Title: Proteins captured by an anti-Drp1 nanobody (D7) versus a GFP nanobody control from human HEK293 cell lysate

Drp1 (gene DNM1L) is a dynamin-related GTPase that is recruited from the cytosol to mitochondria and peroxisomes, where it constricts and divides these organelles. A nanobody against human Drp1, derived from an immunised alpaca, was immobilised on beads to pull down endogenous Drp1 together with associated proteins from detergent-soluble HEK293 cell lysate. An equivalent bead matrix carrying a GFP nanobody served as the control for background binding.

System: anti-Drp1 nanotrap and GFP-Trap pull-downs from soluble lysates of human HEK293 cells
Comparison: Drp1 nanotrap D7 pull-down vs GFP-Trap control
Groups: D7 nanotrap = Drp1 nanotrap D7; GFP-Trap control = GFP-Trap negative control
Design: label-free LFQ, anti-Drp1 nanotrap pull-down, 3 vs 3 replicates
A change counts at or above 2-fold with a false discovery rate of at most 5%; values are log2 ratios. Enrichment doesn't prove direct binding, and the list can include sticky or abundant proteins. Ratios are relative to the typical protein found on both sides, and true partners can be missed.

Of 653 proteins compared, 38 were enriched.

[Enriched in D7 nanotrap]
gene name	protein id	description	log2 ratio	same direction in	q
DDB1	Q16531	DNA damage-binding protein 1	+1.9	3/3	0.0008
HDAC6	Q9UBN7	Protein deacetylase HDAC6	+1.8	3/3	0.003
VAMP3	Q15836	Vesicle-associated membrane protein 3	+1.8	3/3	0.003
ATP5MK	Q96IX5	ATP synthase F(0) complex subunit k, mitochondrial	+1.7	2/2	0.004
UQCRB	P14927	Cytochrome b-c1 complex subunit 7	+1.6	3/3	0.008
DDRGK1	Q96HY6	DDRGK domain-containing protein 1	+1.5	3/3	0.01
CNBP	P62633	CCHC-type zinc finger nucleic acid binding protein	+1.4	3/3	0.007
HSPA9	P38646	Stress-70 protein, mitochondrial	+1.4	3/3	0.0008
CSRP2	Q16527	Cysteine and glycine-rich protein 2	+1.4	3/3	0.0008
BCAP31	P51572	B-cell receptor-associated protein 31	+1.4	3/3	0.004
ATP5ME	P56385	ATP synthase F(0) complex subunit e, mitochondrial	+1.3	3/3	0.004
SLC16A1	P53985	Monocarboxylate transporter 1	+1.3	3/3	0.002
ATP5PD	O75947	ATP synthase peripheral stalk subunit d, mitochondrial	+1.3	3/3	0.003
CYB5B	O43169	Cytochrome b5 type B	+1.3	3/3	0.007
GOLGA2	Q08379	Golgin subfamily A member 2	+1.2	3/3	0.004
STX8	Q9UNK0	Syntaxin-8	+1.2	3/3	0.005
VMA21	Q3ZAQ7	Vacuolar ATPase assembly integral membrane protein VMA21	+1.2	2/2	0.02
STX7	O15400	Syntaxin-7	+1.2	3/3	0.003
BSG	P35613	Basigin	+1.2	3/3	0.003
DAD1	P61803	Dolichyl-diphosphooligosaccharide--protein glycosyltransferase subunit DAD1	+1.2	3/3	0.003
OSTC	Q9NRP0	Oligosaccharyltransferase complex subunit OSTC	+1.2	3/3	0.004
ATP5F1D	P30049	ATP synthase F(1) complex subunit delta, mitochondrial	+1.1	3/3	0.02
TMEM9	Q9P0T7	Proton-transporting V-type ATPase complex assembly regulator TMEM9	+1.1	2/2	0.04
SEC61B	P60468	Protein transport protein Sec61 subunit beta	+1.1	3/3	0.03
NAPA	P54920	Alpha-soluble NSF attachment protein	+1.1	3/3	0.003
SLC25A24	Q6NUK1	Mitochondrial adenyl nucleotide antiporter SLC25A24	+1.1	3/3	0.003
PGRMC2	O15173	Membrane-associated progesterone receptor component 2	+1.1	3/3	0.002
RAB7A	P51149	Ras-related protein Rab-7a	+1.0	3/3	0.002
MT-CO2	P00403	Cytochrome c oxidase subunit 2	+1.0	3/3	0.006
JAGN1	Q8N5M9	Protein jagunal homolog 1	+1.0	2/2	0.03
GOLM1	Q8NBJ4	Golgi membrane protein 1	+1.0	3/3	0.03

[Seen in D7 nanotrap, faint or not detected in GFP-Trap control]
gene	protein id	name	replicates detected
DNM1L	O00429	Dynamin-1-like protein	3/3
KIF15	Q9NS87	Kinesin-like protein KIF15	3/3
M6PR	P20645	Cation-dependent mannose-6-phosphate receptor	3/3
NPTN	Q9Y639	Neuroplastin	3/3
GNB1	P62873	Guanine nucleotide-binding protein G(I)/G(S)/G(T) subunit beta-1	3/3
CISD1	Q9NZ45	CDGSH iron-sulfur domain-containing protein 1	3/3
LANCL1	O43813	Glutathione S-transferase LANCL1	3/3

Drp1 was detected only with the Drp1 nanobody, as was CISD1, and HDAC6 is enriched; CISD1 and HDAC6 have both been reported as Drp1 interactors. Several ATP synthase subunits, ER proteins and endosomal SNAREs (STX7, STX8, VAMP3) are also enriched, which may partly reflect membrane fragments co-captured in the detergent lysate rather than direct binding. The three replicates per group are technical repeats of pull-downs from a single cell line, not independent biological samples.